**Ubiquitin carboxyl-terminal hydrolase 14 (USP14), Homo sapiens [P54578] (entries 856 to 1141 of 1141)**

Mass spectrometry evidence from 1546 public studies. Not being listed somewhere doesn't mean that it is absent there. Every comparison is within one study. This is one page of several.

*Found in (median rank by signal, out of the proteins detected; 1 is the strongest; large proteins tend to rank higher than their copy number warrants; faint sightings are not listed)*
* urine  #1500 of 2300 (1 study)
* spleen  #1900 of 3200 (1 study)
* kidney tubules  #2500 of 5000 (1 study)
* HSC-6 cells  #2000 of 3200 (1 study)
* monocyte-derived mature dendritic cells  #2300 of 3900 (1 study)
* monocyte-derived mature dendritic cells (Homo sapiens with Human alphaherpesvirus 2)  #2400 of 3900 (1 study)
* monocyte-derived mature dendritic cells (Homo sapiens with Human alphaherpesvirus 1)  #2400 of 3900 (1 study)
* mature monocyte-derived dendritic cells (Homo sapiens with human herpesvirus 1)  #2500 of 3800 (1 study)
* intracellular in epithelial cells (Pseudomonas aeruginosa with Homo sapiens)  #2700 of 4200 (1 study)
* mature monocyte-derived dendritic cells (Homo sapiens with human herpesvirus 2)  #2600 of 3800 (1 study)
* mature monocyte-derived dendritic cells  #2600 of 3800 (1 study)

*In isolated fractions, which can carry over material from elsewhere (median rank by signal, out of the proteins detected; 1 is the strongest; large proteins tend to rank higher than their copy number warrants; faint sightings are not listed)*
* fibroblasts, cytosol  #140 of 6100 (1 study)
* fibroblasts, cytosol (Homo sapiens with Murine respirovirus)  #150 of 5900 (1 study)
* OE21 cells, culture medium  #89 of 1200 (1 study)
* Huh7 cells, culture medium  #130 of 1400 (1 study)
* seminal plasma, extracellular vesicles  #170 of 2200 (1 study)
* K562 cells, NP-40-soluble fraction  #270 of 5400 (1 study)
* HBEC34-KT cells, culture medium  #280 of 5000 (1 study)
* MDA-MB-468 cells, culture medium  #210 of 2400 (1 study)
* hemodialysis filter membrane eluate, eluate  #150 of 1000 (1 study)
* 16HBE14o- cells, microvesicles  #300 of 3800 (1 study)
* SUIT-2 cells, culture medium  #210 of 1900 (1 study)
* MHCCLM3 cells, extracellular vesicles  #200 of 1500 (1 study)
* red blood cells, membranes  #170 of 1100 (1 study)
* lung cancer cell lines, culture medium  #340 of 4100 (1 study)
* Huh7 cells, cytoplasm  #410 of 5700 (1 study)
* MHCC97L cells, extracellular vesicles  #210 of 1500 (1 study)
* cerebral cortex, synaptoneurosomes  #400 of 5400 (1 study)
* H1299 cells, extracellular vesicles  #150 of 640 (1 study)
* PANC-1 cells, culture medium  #310 of 2800 (1 study)
* HPDE cells, culture medium  #260 of 2000 (1 study)
* blood, depleted of abundant proteins  #160 of 710 (1 study)
* DiFi cells, extracellular nanoparticles  #220 of 1300 (1 study)
* MDA-MB-231 cells, sheddome supernatant  #280 of 2100 (1 study)
* HUVEC, extracellular matrix deposit  #250 of 1700 (1 study)
* pancreatic ductal adenocarcinoma cells, secretome  #340 of 3100 (1 study)
* U937 cells, culture medium  #280 of 2100 (1 study)
* brain microvascular endothelial cells, extracellular vesicles  #340 of 2900 (1 study)
* MEG-01 cells, secretome  #310 of 2300 (1 study)
* MDA-MB-231 cells, culture medium  #340 of 2700 (3 studies, 180 to 590)
* SiHa cells, cytoplasm  #310 of 2200 (1 study)
* MDA-MB-231 cells, cytosol  #440 of 4200 (1 study)
* LNCaP cells, extracellular vesicles  #420 of 3800 (1 study)
* pancreatic cancer cell lines, culture medium  #450 of 4100 (1 study)
* HEK293 cells, cytosol  #410 of 3500 (1 study)
* C-33 A cells, cytoplasm  #330 of 2300 (1 study)
* 16HBE14o- cells, extracellular vesicles  #240 of 1200 (1 study)
* PC-3 cells, extracellular vesicles  #440 of 3600 (1 study)
* 16HBE14o- cells, microvesicles (Homo sapiens with Mycobacteroides abscessus)  #490 of 4500 (1 study)
* iPSC-derived cardiomyocytes, culture medium  #290 of 1500 (1 study)
* cancer-associated myofibroblasts, culture medium  #240 of 1000 (1 study)
* white matter, extracellular vesicles  #460 of 3500 (1 study)
* MIA PaCa-2 cells, culture medium  #390 of 2600 (2 studies, 360 to 430)
* KU812 cells, RNA-binding proteome  #290 of 1400 (1 study)
* HUVEC, culture medium  #440 of 3100 (1 study)
* engineered vascular tissue, soluble extract  #730 of 8100 (1 study)
* myotubes, culture medium  #410 of 2500 (1 study)
* engineered vascular tissue, ECM-enriched extract (guanidine)  #740 of 7800 (1 study)
* cancer-associated fibroblasts, culture medium  #530 of 4100 (1 study)
* BEAS-2B cells, cytoplasm  #520 of 3800 (1 study)
* brain, sarkosyl-insoluble fraction  #420 of 2500 (1 study)
* HEK293 cells, soluble fraction  #550 of 4300 (1 study)
* Jurkat cells, extracellular vesicles  #540 of 4100 (2 studies, 440 to 650)
* apoptotic bodies, extracellular vesicles  #400 of 2200 (1 study)
* HNSCC cell lines, culture medium  #470 of 3000 (1 study)
* MM.1S cells, cell surface  #460 of 2900 (1 study)
* K562 cells, lysosomal insoluble fraction  #530 of 3600 (1 study)
* Caco-2 cells, culture medium  #390 of 2000 (1 study)
* iPSC-derived cortical neurons, insoluble fraction  #500 of 3200 (1 study)
* virions (Human betaherpesvirus 5 with Homo sapiens)  #470 of 2800 (1 study)
* H1703 cells, culture medium  #300 of 1100 (1 study)
* JEG-3 cells, extracellular vesicles (Homo sapiens with Zika virus)  #360 of 1600 (1 study)
* glioblastoma cells, culture medium  #440 of 2300 (2 studies, 410 to 460)
* vascular smooth muscle cells, extracellular vesicles  #570 of 3900 (1 study)
* JEG-3 cells, extracellular vesicles  #370 of 1600 (1 study)
* RKO cells, culture medium  #430 of 2200 (1 study)
* colorectal cancer cell lines, culture medium  #590 of 4100 (1 study)
* spinal cord, synaptoneurosomes  #720 of 5500 (1 study)
* MIA PaCa-2 cells, soluble fraction  #430 of 2000 (1 study)
* neutrophils, cytosol  #380 of 1500 (1 study)
* angular gyrus, Sarkosyl-soluble fraction  #620 of 4000 (1 study)
* H522 cells, culture medium  #350 of 1300 (1 study)
* ASC52telo cells, extracellular vesicles  #600 of 3700 (1 study)
* pancreatic stellate cells, culture medium  #450 of 2100 (1 study)
* BLaER1 cells, chromatin  #690 of 4800 (1 study)
* appendix, lysosome-enriched fraction  #470 of 2100 (1 study)
* 3D bone model, culture medium  #480 of 2300 (1 study)
* urine, extracellular vesicles  #420 of 1700 (1 study)
* blood plasma, depleted of abundant proteins  #490 of 2200 (1 study)
* HT-29 cells, culture medium  #500 of 2200 (1 study)
* MCF-7 cells, extracellular vesicles  #520 of 2300 (2 studies, 430 to 600)
* HEK293F cells, cytosol  #580 of 2900 (1 study)
* fibroblasts, organelles (Homo sapiens with Murine respirovirus)  #900 of 6700 (1 study)
* plasma cells, cell surface  #660 of 3500 (1 study)
* foreskin fibroblasts, cytoplasm  #860 of 5900 (1 study)
* MOLM-14 cells, extracellular vesicles  #600 of 2800 (1 study)
* keratinocytes, culture medium  #460 of 1600 (1 study)
* neuroblastoma xenograft, plasma membrane  #760 of 4400 (1 study)
* fibroblasts, nucleus (Homo sapiens with Murine respirovirus)  #940 of 6600 (1 study)
* HCT116 cells, cytoplasm  #640 of 3000 (2 studies, 600 to 670)
* aorta, heparin cation exchange peak  #510 of 1900 (1 study)
* fibroblasts, organelles  #960 of 6700 (1 study)
* HEK293T cells, microsomes  #940 of 6400 (1 study)
* iPSC-derived astrocytes, culture medium  #660 of 3100 (1 study)
* iPSC-derived motor neurons, synaptosomes  #680 of 3300 (1 study)
* fibroblasts, nucleus  #970 of 6600 (1 study)
* SW480 cells, culture medium  #720 of 3700 (2 studies, 620 to 830)
* brain microvascular endothelial cells, culture medium  #490 of 1700 (1 study)
* brain white matter, myelin  #810 of 4600 (1 study)
* NCI-H358 cells in decellularized lung scaffold, extracellular matrix extract (Homo sapiens with Rattus norvegicus)  #670 of 3000 (1 study)
* KM12L4a cells, culture medium  #640 of 2700 (1 study)
* fibroblasts, culture medium  #510 of 1700 (1 study)
* COLO 205 cells, culture medium  #600 of 2200 (1 study)
* LoVo cells, culture medium  #580 of 2100 (1 study)
* dental pulp stem cells, culture medium  #610 of 2300 (1 study)
* bronchial epithelial cells, mucus  #810 of 4000 (1 study)
* nasal epithelial cells, mucus  #810 of 4000 (1 study)
* iPSC-derived astrocytes, extracellular vesicles  #780 of 3600 (1 study)
* AMO-1 cells, cell surface  #690 of 2800 (2 studies, 600 to 780)
* HEK293F cells, cytoplasm  #1000 of 5700 (1 study)
* IMR-90 cells, insoluble fraction  #1200 of 7300 (1 study)
* LAPC-4 cells, extracellular vesicles  #1000 of 5600 (1 study)
* kidney organoids, cellular fraction  #890 of 4100 (1 study)
* HT-29 cells, extracellular vesicles  #680 of 2300 (1 study)
* Man-13 embryonic stem cells, culture medium  #680 of 2300 (1 study)
* LS1034 cells, culture medium  #1100 of 5700 (1 study)
* IMR-90 cells, soluble fraction  #1200 of 7100 (1 study)
* kidney organoids, extracellular matrix  #890 of 3500 (1 study)
* naive pluripotent stem cells, chromatin  #1100 of 5600 (1 study)
* KG-1a cells, SMA-resistant membranes  #780 of 2700 (1 study)
* HEK293T cells, extracellular vesicles  #1000 of 4200 (1 study)
* iPSC-derived astrocytes, extracellular vesicles (Homo sapiens with JC polyomavirus)  #950 of 3600 (1 study)
* IMR-5 cells, plasma membrane  #1100 of 4500 (1 study)
* H1299 cells, nuclear inclusions  #940 of 3300 (1 study)
* angular gyrus, sarkosyl-insoluble fraction  #1600 of 7500 (1 study)
* hippocampus, lysis buffer extract  #1200 of 4300 (1 study)
* NGP cells, plasma membrane  #1600 of 5500 (1 study)

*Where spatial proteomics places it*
* cytoplasm  MRC-5 cells, fibroblasts
* proteasome  U2OS cells, HEK293 cells, A549 cells

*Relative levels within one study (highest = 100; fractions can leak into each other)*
* HBMEC/ciB cells plasma membrane 100, HBMEC/ciB cells crude membranes 97, hCMEC/D3 cells crude membranes 51, hCMEC/D3 cells plasma membrane 50
* SUM149PT cells 100, HCC1419 cells 77, BT-20 cells 73, HCC38 cells 69, down to T47D cells 44
* MDA-MB-468 cells 100, HCC1599 cells 87, HCC1937 cells 80, BT-549 cells 65, down to MDA-MB-453 cells 40
* SQ20B cells 100, JSQ-3 cells 76, SCC61 cells 12
* cortical neurons 100, neural progenitor cells 40, induced pluripotent stem cells 39
* liver sinusoidal endothelial cells 100, hepatic stellate cells 90, Kupffer cells 47, hepatocytes 19
* Caki-1 cells 100, ECRF24 cells 77, ACHN cells 52, A-498 cells 50, down to Caki-2 cells 23
* KG-1a cells 100, U-937 cells 96, HL-60 cells 90, RS4;11 cells 83, down to OCI-AML3 cells 42
* G-361 cells 100, SK-MEL-1 cells 67, SH-4 cells 64, A375 cells 61, down to SK-MEL-3 cells 35
* Jurkat cells 100, MHH-CALL-2 cells 77, NALM-16 cells 73, DND-41 cells 71, down to ALL-PO cells 33
* Jurkat cells 100, CAL-33 cells 55, SK-N-AS cells 54, HEK293T cells 28
* RPE1 cells 100, U2OS cells 82, HCT116 cells 67, HEK293T cells 55
* SNU-182 cells 100, PH5CH hepatocytes 86, SNU-387 cells 56, PLC/PRF/5 cells 56, down to Hep3B cells 21
* Panc 10.05 cells 100, SW1990 cells 63, MIA PaCa-2 cells 58, PANC-1 cells 45, down to HPAC cells 36
* PH5CM-LTb1 cells 100, SNU-182 cells 68, PH5CH cells 58, PH5CH-LTm cells 58, down to Hep3B cells 14
* ES-2 cells 100, NIH:OVCAR-3 cells 82, CaOV3 cells 82, SK-OV-3 cells 67, down to KURAMOCHI cells 30
* red blood cells 100, reticulocytes 68, bone marrow reticulocytes 32
* fractions of neural stem cells: cytosol 100, whole 87, nucleus 29
* K562 cells 100, NOMO-1 cells 85, MOLM-16 cells 50
* fractions of HEK293T cells: whole 100, microsomes 81, REEP5-positive ER membrane vesicles 50
* fractions of HEK293T cells: whole 100, microsomes 78, SEC61b-positive ER membrane vesicles 45
* fractions of aorta: heparin cation exchange peak 100, whole extract 53, anion exchange late peak 48

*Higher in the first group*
* human 22Rv1 prostate cancer cells vs human RWPE-1 benign prostate epithelial cells; 22Rv1 prostate cancer cells vs benign RWPE-1 cells, both in MEM: 2× (n=3)
* human Calu-3 cells; SARS-CoV-2 infection (24 h) vs mock: 1.7× (n=3)
* cerebrospinal fluid from human donors; 0.1% blood spike-in vs no blood: 23× (n=4)
* cerebrospinal fluid from human donors; 1% blood spike-in vs no blood: 130× (n=4)
* cerebrospinal fluid from human patients; subarachnoid hemorrhage vs control: 1.9× (n=4)
* cortical neurons differentiated from human induced pluripotent stem cells vs neural progenitor cells differentiated from human induced pluripotent stem cells; neurons vs neural progenitor cells: 2.1× (n=6)
* human HCT116 colorectal cancer cells; BRG1 knockout after 8 months vs early time point: 2.6× (n=2)
* human FreeStyle 293-F (HEK293) suspension cells; AAV5 triple transfection (72 h) vs mock transfection: 1.9× (n=3)
* human HEK293 cells; COX6B1 knockout vs wild type: 1.6× (n=3)
* human HEK293T cells; MG132 vs DMSO in cysteine-free medium: 1.8× (n=4)
* human Huh7.5 hepatoma cells transduced with lentivirus; Zika virus infection vs mock, in empty-vector control cells: 2× (n=4)
* human Huh7.5 hepatoma cells transduced with lentivirus; dengue virus 2 infection vs mock, in empty-vector control cells: 2.3× (n=5)
* human imBMEP-A immortalized bone marrow erythroid progenitor cells; day 7 vs day 0 of differentiation: 2× (n=8)
* human induced pluripotent stem cells 201B7 vs human dermal fibroblasts HDF1388 in culture; iPSC 201B7 vs parental dermal fibroblasts: 1.7× (n=3)
* lysosomes isolated by Lyso-IP from human K562 CRISPRi cells (total lysosomal extract); ATP6V1E1 knockdown vs non-targeting control: 1.4× (n=3)
* adjacent non-tumour kidney tissue from patients with chromophobe renal cell carcinoma; chromophobe renal cell carcinoma tumour vs adjacent healthy kidney tissue: 2× (n=10)
* immortalized human KM155C25 skeletal muscle satellite cells; differentiation day 3 (72 h) vs proliferating myoblasts (day -1): 1.3× (n=3)
* immortalized human KM155C25 skeletal muscle satellite cells; differentiation day 4 (96 h) vs proliferating myoblasts (day -1): 1.5× (n=3)
* liver tissue from patients with hepatocellular carcinoma; hepatocellular carcinoma tumor vs adjacent non-tumor tissue: 1.6× (n=124)
* liver tissue of hepatocellular carcinoma patients; hepatocellular carcinoma tumor vs matched adjacent non-tumor tissue: 1.7× (n=8)
* human LNCaP prostate cancer cells vs human RWPE-1 benign prostate epithelial cells; LNCaP prostate cancer cells vs benign RWPE-1 cells, both in MEM: 1.8× (n=3)
* human MDA-MB-231 breast cancer cells vs human MCF-10A breast epithelial cells; MDA-MB-231 triple-negative breast cancer cells vs non-tumorigenic MCF-10A cells: 2× (n=9)
* formalin-fixed paraffin-embedded pancreas tissue from people; acinar cell carcinoma vs normal: 1.5× (n=9)
* human PC3 prostate cancer cells vs human RWPE-1 benign prostate epithelial cells; PC3 prostate cancer cells vs benign RWPE-1 cells, both in MEM: 1.6× (n=3)
* human erythrocytes isolated from peripheral blood vs human circulating reticulocytes isolated from peripheral blood; erythrocytes vs circulating reticulocytes: 1.6× (n=4)
* human induced pluripotent stem cell-derived retinal pigment epithelium monolayers; 48 h after enzymatic dissociation vs undissociated monolayer: 1.3× (n=3)
* sonicate fluid from arthroplasty components removed at revision surgery from people; periprosthetic joint infection vs non-infectious arthroplasty failure: 2.1× (n=24)
* human SUM159 breast cancer cells; MZ1-resistant vs parental: 1.6× (n=4)
* formalin-fixed paraffin-embedded testis biopsies from men with azoospermia; Sertoli cell only syndrome vs obstructive azoospermia with normal spermatogenesis: 1.8× (n=9)
* culture supernatant of human THP-1 cells; TNF plus cycloheximide (4 h) vs before treatment: 1.5× (n=4)
* culture supernatant of human THP-1 cells; TNF plus cycloheximide (24 h) vs before treatment: 1.9× (n=4)
* tissue-engineered human veins; reconditioning with whole blood vs decellularized: 2× (n=15)

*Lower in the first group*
* extracellular vesicles isolated from human amniotic fluid; term vs second trimester gestation: 1.6× (n=6)
* angular gyrus of human brain, sarkosyl-insoluble fraction; Alzheimer's disease vs age-matched controls: 1.6× (n=44)
* human bone marrow mesenchymal stem cells (hBMSCs) cultured on porous Ti-6Al-4V scaffolds for 24 h; TNT10 nanotube surface vs untreated titanium scaffold: 1.9× (n=3)
* human bone marrow-derived mesenchymal stromal cells expanded in culture; adipogenic differentiation (14 days) vs undifferentiated: 2.6× (n=5)
* human bone marrow reticulocytes vs human circulating reticulocytes isolated from peripheral blood; bone marrow (immature) reticulocytes vs circulating reticulocytes: 2× (n=4)
* human cerebral organoids derived from stem cells; day 25 vs day 0 of differentiation: 1.3× (n=4)
* conditioned medium of human DiFi colorectal cancer cells; 3D bioreactor vs 2D plate culture, supermeres: 2.9× (n=3)
* frontal cortex tissue homogenates from human donors; cerebral amyloid angiopathy vs non-demented controls (Braak 0-3): 1.5× (n=5)
* human HEK293T cells; cPDS vs untreated: 1.6× (n=5)
* human HFFF-TERT fibroblasts; MG132 (from 2 h after infection) vs no MG132, in vaccinia virus infection at 12 h: 1.3× (n=3)
* human HL-60 acute myeloid leukemia cells; venetoclax-azacitidine resistant subline vs parental: 1.6× (n=4)
* human Huh7 hepatoma cells; MERS-CoV infection (24 h) vs mock: 1.3× (n=3)
* H9 human embryonic stem cells differentiating into induced neurons by NGN2 induction; day 1 vs day 0 of neuronal differentiation: 1.5× (n=2)
* H9 human embryonic stem cells differentiating into induced neurons by NGN2 induction; day 2 vs day 0 of neuronal differentiation: 1.6× (n=2)
* H9 human embryonic stem cells differentiating into induced neurons by NGN2 induction; day 4 vs day 0 of neuronal differentiation: 1.7× (n=2)
* H9 human embryonic stem cells differentiating into induced neurons by NGN2 induction; day 6 vs day 0 of neuronal differentiation: 2× (n=2); this study has 2 more such comparisons
* human Ff-I01 iPSCs differentiated into hepatocyte-like cells in 2D culture; day 7 of differentiation vs day 0 iPSCs: 1.8× (n=3)
* human Ff-I01 iPSCs differentiated into hepatocyte-like cells in 2D culture; day 9 of differentiation vs day 0 iPSCs: 1.4× (n=3)
* human Ff-I01 iPSCs differentiated into hepatocyte-like cells in 2D culture; day 11 of differentiation vs day 0 iPSCs: 1.6× (n=3)
* human Ff-I01 iPSCs differentiated into hepatocyte-like cells in 2D culture; day 13 of differentiation vs day 0 iPSCs: 1.9× (n=3)
* human Ff-I01 iPSCs differentiated into hepatocyte-like cells in 2D culture; day 17 of differentiation vs day 0 iPSCs: 3× (n=2)
* human SW620 colorectal cancer cells; oxaliplatin vs untreated, both with OGT knockdown: 1.8× (n=3)
* human SW620 colorectal adenocarcinoma cells vs human SW480 colorectal adenocarcinoma cells; SW620 vs SW480 cells: 1.4× (n=3)

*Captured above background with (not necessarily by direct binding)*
* anti-HA pull-downs of lysate from human BT549 breast cancer cells; HA-Ub-PA probe pull-down vs no-probe control: 100× (n=2)
* anti-HA pull-downs of lysate from human BT549 breast cancer cells; HA-Ub-VME probe pull-down vs no-probe control: 75× (n=2)
* streptavidin pull-downs of biotinylated proteins from cultured human epithelial cells expressing BioID2 constructs; BioID2-CRBN pull-down vs control: 2.5× (n=5)
* streptavidin pull-downs from human HCT116 cells; RPN11-tag pull-down vs untagged wild-type control, both crosslinked: 29× (n=2)
* streptavidin pull-downs from human HCT116 cells; RPN1-biotin pull-down vs untagged wild-type control, not cross-linked: 4.7× (n=2)
* streptavidin pull-downs from in situ SDA-photo-crosslinked human HCT116 cells; biotin-tagged PSMB4 pull-down vs untagged wild-type control, both crosslinked: 7.8× (n=3)
* streptavidin pull-downs of probe-labeled proteins from HEK293 cell lysate; 10 µM P4:30 probe vs DMSO without probe: quantified only in P4:30 probe (n=4, technical repeats)
* Strep-Tactin pull-downs from human HEK293T whole cell extract; Strep-tagged ubiquitin pull-down vs empty beads: 59× (n=3)
* anti-GFP pull-downs from human HEK293T cells transiently expressing split-Venus fragments; FAM134C homodimer pull-down vs Venus fragments alone: 2.6× (n=3)
* streptavidin pull-downs from human HEK293T (Flp-In T-REx 293) cells with tetracycline-induced expression of the biotin ligase BirA*, grown with biotin; PSMA4-BirA* pull-down vs BirA* alone: 2.7× (n=4)
* streptavidin pull-downs from human HEK293T (Flp-In T-REx 293) cells with tetracycline-induced expression of the biotin ligase BirA*, grown with biotin; PSMC2-BirA* pull-down vs BirA* alone: 12× (n=4)
* anti-HA pull-downs from human HEK293T AIFM1 knockout cells; AIFM1-HA pull-down vs mock: quantified only in AIFM1-HA (n=4)
* streptavidin pull-downs from human NB4 promyelocytic leukemia cells differentiated with ATRA for 7 days; BirA-KINDLIN3 vs wild type, both with biotin: quantified only in BirA-KINDLIN3 + biotin (n=3)
* affinity enrichments from human SH-SY5Y cell extracts; ubiquitin bait vs empty beads: 140× (n=3)
* anti-HA pull-downs from human SH-SY5Y neuroblastoma cell lysates; HA-Ub-PA probe pull-down vs no-probe control: 220× (n=2)
* anti-HA pull-downs from human SH-SY5Y neuroblastoma cell lysates; HA-Ub-PA probe pull-down vs no-probe control: 170× (n=2)
* streptavidin pull-downs of APEX-biotinylated proteins from tetracycline-induced human U2OS cells under sodium arsenate stress; G3BP1-APEX vs NES-APEX pull-down, both with DMSO and arsenate stress: 7.9× (n=3)
* streptavidin pull-downs of APEX-biotinylated proteins from tetracycline-induced human U2OS cells under sodium arsenate stress; G3BP1-APEX vs NES-APEX pull-down, both with QUMA-1 and arsenate stress: 10× (n=4)

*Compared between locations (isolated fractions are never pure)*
* Homo sapiens CD4+ T cells; nucleus vs cytosol, resting cells: 5.4× lower (n=3)
* Homo sapiens CD4+ T cells; membrane/organelle fraction vs cytosol, resting cells: 3.6× lower (n=3)
* cortical brain tissue of healthy adult humans; isolated cerebral vessels vs bulk cortical tissue: 9.8× lower (n=4)
* Homo sapiens cultured cells; nucleus vs cytoplasm in mock-infected cells: 4.4× lower (n=4)
* conditioned medium of human DiFi colorectal cancer cells; supermeres vs extracellular vesicle pellet, 2D culture: 2× higher (n=3)
* conditioned medium of human DiFi colorectal cancer cells; supermeres vs extracellular vesicle pellet, 3D culture: 2.5× lower (n=3)
* Homo sapiens foreskin fibroblasts; nuclear vs cytoplasmic fraction, mock-infected: 6.7× lower (n=3)
* Homo sapiens; tumor cell regions vs cancer-associated fibroblast regions: 1.9× higher (n=3)
* Homo sapiens plasma membrane; HBMEC/ciB vs hCMEC/D3 plasma membrane: 2× higher (n=3)
* Homo sapiens; HCT116 vs HCT15 cells, both with BSA vehicle: 2× lower (n=6)
* Homo sapiens HEK293F cells; nuclear fraction vs cytoplasmic fraction: 5.6× lower (n=4)
* human HEK293T cells expressing cleavable epitope-tagged REEP5; microsomes vs cell lysate: 1.3× lower (n=3)
* human HEK293T cells expressing cleavable epitope-tagged SEC61b; microsomes vs cell lysate: 1.3× lower (n=3)
* Homo sapiens; hepatic stellate cells vs hepatocytes: 5× higher (n=3)
* Homo sapiens; HepG2 cells vs PH5CH hepatocytes: 3.2× lower (n=3)
* Homo sapiens; HLE cells vs PH5CH hepatocytes: 1.8× lower (n=3)
* Homo sapiens; Huh-7 Lunet hepatoma cells vs HEK293 cells: 2.1× higher (n=4)
* Homo sapiens; KURAMOCHI vs NIHOVCAR3 cells: 2.8× lower (n=6)
* Homo sapiens; KURAMOCHI vs CAOV3 cells: 2.8× lower (n=6)
* Homo sapiens; liver sinusoidal endothelial cells vs hepatocytes: 5.4× higher (n=3)
* Homo sapiens; monocytes vs CD8+ T cells: 1.8× lower (n=4)
* serum-free conditioned medium of human MRC5 lung fibroblasts; extracellular vesicle fraction vs soluble factor fraction: 5× lower (n=5)
* human neural stem cells; nucleus vs whole cell input: 2.5× lower (n=4)
* human neural stem cells; nucleus vs cytosol: 3.2× lower (n=4)
* Homo sapiens; PC3 vs 22RV1 cells, both vehicle controls in full medium: 2.5× higher (n=2)
* Homo sapiens; red blood cells vs dermal interstitial fluid: 9.4× higher (n=5)
* Homo sapiens; RKO cells vs iPSCs: 1.4× higher (n=3)
* human SW480 colorectal cancer cells; small extracellular vesicles vs cell lysate: 1.9× lower (n=3)
* human SW620 colorectal cancer cells; small extracellular vesicles vs cell lysate: 6× lower (n=3)
* human SW620 colorectal cancer cells; large extracellular vesicles vs cell lysate: 2.7× lower (n=3)
* Homo sapiens trophectoderm stem cells; extruded nanovesicles vs whole cell lysate: 51× lower (n=5)
* Homo sapiens; visceral vs subcutaneous adipose tissue: 1.6× lower (n=32)

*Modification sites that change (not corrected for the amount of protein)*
* K336 acetylation (P54578): human HAP1 cells; HDAC3 knockout with catalytically inactive HDAC3 vs wild type: 1.6× lower (n=3)
* S143 phosphorylation (P54578): human HCT116 cells; Salmonella infection (30 min) vs uninfected: 1.7× higher (n=3)
* S143 phosphorylation (P54578): human Jurkat T cells; activation for 15 min vs unstimulated: 2.8× higher (n=3)
* S143 phosphorylation (P54578): human Jurkat T cells; activation for 18 h vs unstimulated: 2.4× higher (n=3)
* S143 phosphorylation (P54578): human MCF7 breast cancer cells; long-term estrogen-deprived (LTED) vs parental, both serum-starved and unstimulated: 6.1× higher (n=3)
* S143 phosphorylation (P54578): human OVCAR5 ovarian cancer cells; cisplatin for 24 h vs untreated, V5-CT45 cells: 1.9× lower (n=4)
* S143 phosphorylation (P54578): human OVCAR-8 ovarian cancer cells; brigatinib (2.5 µM, 24 h) vs untreated: 2.1× lower (n=3)
* S143 phosphorylation (P54578): human retinal pigment epithelial cells; USP7 inhibitor (4 h) vs untreated: 1.5× lower (n=2)
* S148 phosphorylation (P54578): human BT-474 cells; 10% serum (10 min) vs untreated: 8.4× lower (n=4)
* S148 phosphorylation (P54578): human ML-1 cells; 10% serum (10 min) vs untreated: 240× higher (n=4)
* S394 phosphorylation (P54578): CMAS knockout THP-1 macrophages stimulated with LPS; lipid-tethered Siglec-9 glycopolypeptide vs vehicle, both with LPS for 5 min: 1.6× lower (n=3)
* T153 phosphorylation (P54578): human BL-2 Burkitt lymphoma cells; 30 min anti-IgM stimulation vs unstimulated, both with DMSO solvent: 1.3× higher (n=2)
* T235 phosphorylation (P54578): human MIA PaCa-2 pancreatic cancer cells; MRTX1257 (24 h) vs DMSO: 1.6× lower (n=4)
* T235 phosphorylation (P54578): human PANC-1 pancreatic carcinoma cells; vvDD-IL2 vaccinia virus infection vs mock: 1.7× lower (n=4)
* T235 phosphorylation (P54578): human retinal pigment epithelial cells; USP7 inhibitor (2 h) vs untreated: 1.9× higher (n=3)
* T235 phosphorylation (P54578): human retinal pigment epithelial cells; USP7 inhibitor (4 h) vs untreated: 2.4× higher (n=2)
* T235 phosphorylation (P54578): human retinal pigment epithelial cells; okadaic acid vs untreated: 1.7× higher (n=3)
* T235 phosphorylation (P54578): human pluripotent stem cells differentiating into cerebral organoids; 4 days vs 0 min of differentiation: 1.4× lower (n=4)
* T235 phosphorylation (P54578): human pluripotent stem cells differentiating into cerebral organoids; 8 days vs 0 min of differentiation: 1.3× lower (n=4)
* T235 phosphorylation (P54578): human SW-480 colorectal adenocarcinoma cells; LB-100 (4 µM, 12 h) vs untreated: 2.8× higher (n=4)